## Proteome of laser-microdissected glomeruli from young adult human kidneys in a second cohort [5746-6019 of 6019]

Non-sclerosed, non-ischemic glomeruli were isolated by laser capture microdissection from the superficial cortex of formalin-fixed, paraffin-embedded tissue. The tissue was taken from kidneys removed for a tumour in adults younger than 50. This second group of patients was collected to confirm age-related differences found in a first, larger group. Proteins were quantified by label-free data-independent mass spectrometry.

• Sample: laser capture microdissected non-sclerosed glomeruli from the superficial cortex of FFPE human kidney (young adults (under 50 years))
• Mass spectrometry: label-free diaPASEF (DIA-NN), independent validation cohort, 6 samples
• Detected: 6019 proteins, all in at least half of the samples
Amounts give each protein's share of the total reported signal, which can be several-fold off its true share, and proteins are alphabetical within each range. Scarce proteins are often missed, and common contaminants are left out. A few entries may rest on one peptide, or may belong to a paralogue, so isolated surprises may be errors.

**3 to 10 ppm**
symbol	protein id	name
ABHD6	Q9BV23	Monoacylglycerol lipase ABHD6
ABRACL	Q9P1F3	Costars family protein ABRACL
ACP3	P15309	Prostatic acid phosphatase
ACP5	P13686	Tartrate-resistant acid phosphatase type 5
ACSM5	Q6NUN0	Acyl-coenzyme A synthetase ACSM5, mitochondrial
ADISSP	Q9GZN8	Adipose-secreted signaling protein
ADORA1	P30542	Adenosine receptor A1
AGAP1	Q9UPQ3	Arf-GAP with GTPase, ANK repeat and PH domain-containing protein 1
AKAP10	O43572	A-kinase anchor protein 10, mitochondrial
AKR1C2	P52895	Aldo-keto reductase family 1 member C2
AMT	P48728	Aminomethyltransferase, mitochondrial
AMY1A	P04745	
AP5M1	Q9H0R1	AP-5 complex subunit mu-1
ARMH3	Q5T2E6	Armadillo-like helical domain-containing protein 3
ARMH4	Q86TY3	Armadillo-like helical domain-containing protein 4
ARSD	P51689	Arylsulfatase D
ATAT1	Q5SQI0	Alpha-tubulin N-acetyltransferase 1
ATF7IP	Q6VMQ6	Activating transcription factor 7-interacting protein 1
ATP7A	Q04656	Copper-transporting ATPase 1
AXL	P30530	Tyrosine-protein kinase receptor UFO
BNIP3	Q12983	BCL2/adenovirus E1B 19 kDa protein-interacting protein 3
BTN3A3	O00478	Butyrophilin subfamily 3 member A3
C2orf49	Q9BVC5	Ashwin
CAAP1	Q9H8G2	Caspase activity and apoptosis inhibitor 1
CAB39L	Q9H9S4	Calcium-binding protein 39-like
CACTIN	Q8WUQ7	Splicing factor Cactin
CAMLG	P49069	Guided entry of tail-anchored proteins factor CAMLG
CAMSAP3	Q9P1Y5	Calmodulin-regulated spectrin-associated protein 3
CCDC61	Q9Y6R9	Centrosomal protein CCDC61
CCNK	O75909	Cyclin-K
CD163	Q86VB7	Scavenger receptor cysteine-rich type 1 protein M130
CDK2AP1	O14519	Cyclin-dependent kinase 2-associated protein 1
CDK5RAP2	Q96SN8	CDK5 regulatory subunit-associated protein 2
CEACAM6	P40199	Cell adhesion molecule CEACAM6
CEBPZ	Q03701	CCAAT/enhancer-binding protein zeta
CEP112	Q8N8E3	Centrosomal protein of 112 kDa
CHD1L	Q86WJ1	Chromodomain-helicase-DNA-binding protein 1-like
CLDN2	P57739	Claudin-2
CLEC11A	Q9Y240	C-type lectin domain family 11 member A
COQ10B	Q9H8M1	Coenzyme Q-binding protein COQ10 homolog B, mitochondrial
CPEB4	Q17RY0	Cytoplasmic polyadenylation element-binding protein 4
CRYBG3	Q68DQ2	Very large A-kinase anchor protein
CTNNAL1	Q9UBT7	Alpha-catulin
DDO	Q99489	D-aspartate oxidase
DDX41	Q9UJV9	Probable ATP-dependent RNA helicase DDX41
DHRS3	O75911	Short-chain dehydrogenase/reductase 3
DHRSX	Q8N5I4	Polyprenol dehydrogenase
DIO1	P49895	Type I iodothyronine deiodinase
DNAJC5	Q9H3Z4	DnaJ homolog subfamily C member 5
DNTTIP1	Q9H147	Deoxynucleotidyltransferase terminal-interacting protein 1
DNTTIP2	Q5QJE6	Deoxynucleotidyltransferase terminal-interacting protein 2
DOCK11	Q5JSL3	Dedicator of cytokinesis protein 11
DOCK8-AS1	Q5T8R8	Uncharacterized protein DOCK8-AS1
DUS3L	Q96G46	tRNA-dihydrouridine(47) synthase [NAD(P)(+)]-like
ELMO3	Q96BJ8	Engulfment and cell motility protein 3
EP400	Q96L91	E1A-binding protein p400
ERBB2	P04626	Receptor tyrosine-protein kinase erbB-2
ESRP1	Q6NXG1	Epithelial splicing regulatory protein 1
EXOSC1	Q9Y3B2	Exosome complex component CSL4
EXOSC9	Q06265	Exosome complex component RRP45
FEN1	P39748	Flap endonuclease 1
FRMD6	Q96NE9	FERM domain-containing protein 6
FRS2	Q8WU20	Fibroblast growth factor receptor substrate 2
FTSJ3	Q8IY81	pre-rRNA 2'-O-ribose RNA methyltransferase FTSJ3
FXYD2	P54710	Sodium/potassium-transporting ATPase subunit gamma
GAB2	Q9UQC2	GRB2-associated-binding protein 2
GATB	O75879	Glutamyl-tRNA(Gln) amidotransferase subunit B, mitochondrial
GBA3	Q9H227	Cytosolic beta-glucosidase
GLE1	Q53GS7	mRNA export factor GLE1
GPR180	Q86V85	Integral membrane protein GPR180
GRAMD2B	Q96HH9	GRAM domain-containing protein 2B
GSTM5	P46439	Glutathione S-transferase Mu 5
GUF1	Q8N442	Translation factor GUF1, mitochondrial
GZMA	P12544	Granzyme A
HBZ	P02008	Hemoglobin subunit zeta
HYCC1	Q9BYI3	Hyccin
HYCC2	Q8IXS8	Hyccin 2
IFIH1	Q9BYX4	Interferon-induced helicase C domain-containing protein 1
IFT172	Q9UG01	Intraflagellar transport protein 172 homolog
IGF2	P01344	Insulin-like growth factor 2
IGHV6-1	A0A0B4J1U7	Immunoglobulin heavy variable 6-1
IGLV4-69	A0A075B6H9	Immunoglobulin lambda variable 4-69
IL1RN	P18510	Interleukin-1 receptor antagonist protein
IL4I1	Q96RQ9	L-amino-acid oxidase
INPP1	P49441	Inositol polyphosphate 1-phosphatase
INPP5D	Q92835	Phosphatidylinositol 3,4,5-trisphosphate 5-phosphatase 1
INTS12	Q96CB8	Integrator complex subunit 12
INTS13	Q9NVM9	Integrator complex subunit 13
INTS3	Q68E01	Integrator complex subunit 3
IPO11	Q9UI26	Importin-11
ITPKB	P27987	Inositol-trisphosphate 3-kinase B
JUND	P17535	Transcription factor JunD
KEAP1	Q14145	Kelch-like ECH-associated protein 1
LIPE	Q05469	Hormone-sensitive lipase
LPIN2	Q92539	Phosphatidate phosphatase LPIN2
LST1	O00453	Leukocyte-specific transcript 1 protein
MBNL3	Q9NUK0	Muscleblind-like protein 3
MED17	Q9NVC6	Mediator of RNA polymerase II transcription subunit 17
Mgu	P10746	Uroporphyrinogen-III synthase
MICAL2	O94851	[F-actin]-monooxygenase MICAL2
MICOS10	Q5TGZ0	MICOS complex subunit MIC10
MOSPD2	Q8NHP6	Motile sperm domain-containing protein 2
MRPL21	Q7Z2W9	Large ribosomal subunit protein bL21m
MRPL23	Q16540	Large ribosomal subunit protein uL23m
MRPL47	Q9HD33	Large ribosomal subunit protein uL29m
MRPS21	P82921	Small ribosomal subunit protein bS21m
MRPS25	P82663	Small ribosomal subunit protein mS25
MRPS6	P82932	Small ribosomal subunit protein bS6m
MRTFA	Q969V6	Myocardin-related transcription factor A
MT1F	P04733	Metallothionein-1F
MT1L	Q93083	Metallothionein-1L
MTIF2	P46199	Translation initiation factor IF-2, mitochondrial
MTIF3	Q9H2K0	Translation initiation factor IF-3, mitochondrial
NDUFA3	O95167	NADH dehydrogenase [ubiquinone] 1 alpha subcomplex subunit 3
NDUFAF8	A1L188	NADH dehydrogenase [ubiquinone] 1 alpha subcomplex assembly factor 8
NFX1	Q12986	Transcriptional repressor NF-X1
NOP53	Q9NZM5	Ribosome biogenesis protein NOP53
NSD3	Q9BZ95	Histone-lysine N-methyltransferase NSD3
NTMT1	Q9BV86	N-terminal Xaa-Pro-Lys N-methyltransferase 1
NUDT1	P36639	Oxidized purine nucleoside triphosphate hydrolase
OARD1	Q9Y530	ADP-ribose glycohydrolase OARD1
PADI4	Q9UM07	Protein-arginine deiminase type-4
PAQR7	Q86WK9	Membrane progestin receptor alpha
PARN	O95453	Poly(A)-specific ribonuclease PARN
PCLO	Q9Y6V0	Protein piccolo
PGPEP1	Q9NXJ5	Pyroglutamyl-peptidase 1
PGS1	Q32NB8	CDP-diacylglycerol--glycerol-3-phosphate 3-phosphatidyltransferase, mitochondrial
PHF10	Q8WUB8	PHD finger protein 10
PHYH	O14832	Phytanoyl-CoA dioxygenase, peroxisomal
PIP4P2	Q8N4L2	Type 2 phosphatidylinositol 4,5-bisphosphate 4-phosphatase
PITPNC1	Q9UKF7	Cytoplasmic phosphatidylinositol transfer protein 1
PKP2	Q99959	Plakophilin-2
PLD1	Q13393	Phospholipase D1
POF1B	Q8WVV4	Protein POF1B
POLB	P06746	DNA polymerase beta
POLR2C	P19387	DNA-directed RNA polymerase II subunit RPB3
PPAN	Q9NQ55	Suppressor of SWI4 1 homolog
PPIE	Q9UNP9	Peptidyl-prolyl cis-trans isomerase E
PPP1R16B	Q96T49	Protein phosphatase 1 regulatory inhibitor subunit 16B
PXMP2	Q9NR77	Peroxisomal membrane protein 2
RAB20	Q9NX57	Ras-related protein Rab-20
RASA2	Q15283	Ras GTPase-activating protein 2
RASAL1	O95294	RasGAP-activating-like protein 1
RCCD1	A6NED2	RCC1 domain-containing protein 1
RCOR1	Q9UKL0	REST corepressor 1
REN	P00797	Renin
RFX1	P22670	MHC class II regulatory factor RFX1
RHCE	P18577	Blood group Rh(CE) polypeptide
RIPOR2	Q9Y4F9	Rho family-interacting cell polarization regulator 2
RNF115	Q9Y4L5	E3 ubiquitin-protein ligase RNF115
RPL26L1	Q9UNX3	Ribosomal protein uL24-like
RRP8	O43159	Ribosomal RNA-processing protein 8
RTF2	Q9BY42	Replication termination factor 2
S100A2	P29034	Protein S100-A2
SARM1	Q6SZW1	NAD(+) hydrolase SARM1
SCAF8	Q9UPN6	SR-related and CTD-associated factor 8
SCD5	Q86SK9	Stearoyl-CoA desaturase 5
SCGB1A1	P11684	Uteroglobin
SCGB2A1	O75556	Mammaglobin-B
SELENOI	Q9C0D9	Ethanolaminephosphotransferase 1
SEMA4G	Q9NTN9	Semaphorin-4G
SERPINB7	O75635	Serpin B7
SH3BP5L	Q7L8J4	SH3 domain-binding protein 5-like
SLC16A10	Q8TF71	Monocarboxylate transporter 10
SLC23A1	Q9UHI7	Solute carrier family 23 member 1
SLC30A7	Q8NEW0	Zinc transporter 7
SLC43A2	Q8N370	Large neutral amino acids transporter small subunit 4
SLC8A1	P32418	Sodium/calcium exchanger 1
SMPD1	P17405	Sphingomyelin phosphodiesterase
SMPDL3A	Q92484	Cyclic GMP-AMP phosphodiesterase SMPDL3A
SNRPC	P09234	U1 small nuclear ribonucleoprotein C
SNX25	Q9H3E2	Sorting nexin-25
SPIRE1	Q08AE8	Protein spire homolog 1
SYK	P43405	Tyrosine-protein kinase SYK
TAF8	Q7Z7C8	Transcription initiation factor TFIID subunit 8
TCIM	Q9NR00	Transcriptional and immune response regulator
TCTN3	Q6NUS6	Tectonic-3
TEX2	Q8IWB9	Testis-expressed protein 2
TFB2M	Q9H5Q4	Dimethyladenosine transferase 2, mitochondrial
THAP4	Q8WY91	Peroxynitrite isomerase THAP4
THEM4	Q5T1C6	Acyl-coenzyme A thioesterase THEM4
THOC5	Q13769	THO complex subunit 5
TIMM21	Q9BVV7	Mitochondrial import inner membrane translocase subunit Tim21
TMEM230	Q96A57	Transmembrane protein 230
TNIK	Q9UKE5	TRAF2 and NCK-interacting protein kinase
TPST2	O60704	Protein-tyrosine sulfotransferase 2
TRIM33	Q9UPN9	E3 ubiquitin-protein ligase TRIM33
TRIM4	Q9C037	E3 ubiquitin-protein ligase TRIM4
TRIO	O75962	Triple functional domain protein
TRPV4	Q9HBA0	Transient receptor potential cation channel subfamily V member 4
TSPAN15	O95858	Tetraspanin-15
TUB	P50607	Tubby protein homolog
TUSC3	Q13454	Dolichyl-diphosphooligosaccharide--protein glycosyltransferase subunit TUSC3
TXLNG	Q9NUQ3	Gamma-taxilin
TXNDC15	Q96J42	Thioredoxin domain-containing protein 15
UBE2E2	Q96LR5	Ubiquitin-conjugating enzyme E2 E2
UIMC1	Q96RL1	BRCA1-A complex subunit RAP80
USP16	Q9Y5T5	Ubiquitin carboxyl-terminal hydrolase 16
USP40	Q9NVE5	Ubiquitin carboxyl-terminal hydrolase 40
VARS2	Q5ST30	Valine--tRNA ligase, mitochondrial
VASH1	Q7L8A9	Tubulinyl-Tyr carboxypeptidase 1
VMA22	Q96NT0	Vacuolar ATPase assembly protein VMA22
VPS13A	Q96RL7	Intermembrane lipid transfer protein VPS13A
VPS41	P49754	Vacuolar protein sorting-associated protein 41 homolog
XPO5	Q9HAV4	Exportin-5
ZFAND6	Q6FIF0	AN1-type zinc finger protein 6
ZNF384	Q8TF68	Zinc finger protein 384
ZNF574	Q6ZN55	Zinc finger protein 574
ZNF687	Q8N1G0	Zinc finger protein 687

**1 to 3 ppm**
gene name	accession	protein
AHDC1	Q5TGY3	Transcription factor Gibbin
ANKRD40	Q6AI12	Ankyrin repeat domain-containing protein 40
AP4B1	Q9Y6B7	AP-4 complex subunit beta-1
APAF1	O14727	Apoptotic protease-activating factor 1
ARSL	P51690	Arylsulfatase L
ATP1B2	P14415	Sodium/potassium-transporting ATPase subunit beta-2
BIN2	Q9UBW5	Bridging integrator 2
BNIP2	Q12982	BCL2/adenovirus E1B 19 kDa protein-interacting protein 2
BNIP3L	O60238	BCL2/adenovirus E1B 19 kDa protein-interacting protein 3-like
CCL14	Q16627	C-C motif chemokine 14
CCNDBP1	O95273	Cyclin-D1-binding protein 1
CENPV	Q7Z7K6	Centromere protein V
COL26A1	Q96A83	Collagen alpha-1(XXVI) chain
FASTKD2	Q9NYY8	FAST kinase domain-containing protein 2, mitochondrial
GLT8D1	Q68CQ7	Glycosyltransferase 8 domain-containing protein 1
HEMK2	Q9Y5N5	Methyltransferase HEMK2
HERC2	O95714	E3 ubiquitin-protein ligase HERC2
HS2ST1	Q7LGA3	Heparan sulfate 2-O-sulfotransferase 1
HSPA14	Q0VDF9	Heat shock 70 kDa protein 14
IFNGR1	P15260	Interferon gamma receptor 1
KPNA2	P52292	Importin subunit alpha-1
LAS1L	Q9Y4W2	Ribosomal biogenesis protein LAS1L
LRRC25	Q8N386	Leucine-rich repeat-containing protein 25
LYVE1	Q9Y5Y7	Lymphatic vessel endothelial hyaluronic acid receptor 1
MAX	P61244	Protein max
MGRN1	O60291	E3 ubiquitin-protein ligase MGRN1
MMGT1	Q8N4V1	ER membrane protein complex subunit 5
MRPL32	Q9BYC8	Large ribosomal subunit protein bL32m
MRPL33	O75394	Large ribosomal subunit protein bL33m
MRPS35	P82673	Small ribosomal subunit protein mS35
MTPAP	Q9NVV4	Poly(A) RNA polymerase, mitochondrial
NAAA	Q02083	N-acylethanolamine-hydrolyzing acid amidase
NMI	Q13287	N-myc-interactor
NMRK1	Q9NWW6	Nicotinamide riboside kinase 1
NUCKS1	Q9H1E3	Nuclear ubiquitous casein and cyclin-dependent kinase substrate 1
PLEKHF1	Q96S99	Pleckstrin homology domain-containing family F member 1
PMM1	Q92871	Phosphomannomutase 1
PPT2	Q9UMR5	Lysosomal thioesterase PPT2
PTPRE	P23469	Receptor-type tyrosine-protein phosphatase epsilon
PTS	Q03393	6-pyruvoyl tetrahydrobiopterin synthase
RBBP6	Q7Z6E9	E3 ubiquitin-protein ligase RBBP6
RIT1	Q92963	GTP-binding protein Rit1
RNF7	Q9UBF6	RING-box protein 2
RRP7A	Q9Y3A4	Ribosomal RNA-processing protein 7 homolog A
SBNO1	A3KN83	Protein strawberry notch homolog 1
SERF2	P84101	Small EDRK-rich factor 2
SERGEF	Q9UGK8	Secretion-regulating guanine nucleotide exchange factor
SLC13A3	Q8WWT9	Na(+)/dicarboxylate cotransporter 3
SLC16A4	O15374	Monocarboxylate transporter 5
SLC35A1	P78382	CMP-sialic acid transporter
STIM2	Q9P246	Stromal interaction molecule 2
STK17B	O94768	Serine/threonine-protein kinase 17B
TEPSIN	Q96N21	AP-4 complex accessory subunit Tepsin
TLNRD1	Q9H1K6	Talin rod domain-containing protein 1
TMEM175	Q9BSA9	Endosomal/lysosomal proton channel TMEM175
TNFSF13	O75888	Tumor necrosis factor ligand superfamily member 13
TUBB3	Q13509	Tubulin beta-3 chain
ULK3	Q6PHR2	Serine/threonine-protein kinase ULK3
UPRT	Q96BW1	Uracil phosphoribosyltransferase homolog
UTP4	Q969X6	U3 small nucleolar RNA-associated protein 4 homolog
WAPL	Q7Z5K2	Wings apart-like protein homolog
ZBTB21	Q9ULJ3	Zinc finger and BTB domain-containing protein 21
ZG16B	Q96DA0	Pancreatic adenocarcinoma up-regulated factor

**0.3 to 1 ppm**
gene name	accession	description
CERS6	Q6ZMG9	Ceramide synthase 6
TMCO4	Q5TGY1	Transmembrane and coiled-coil domain-containing protein 4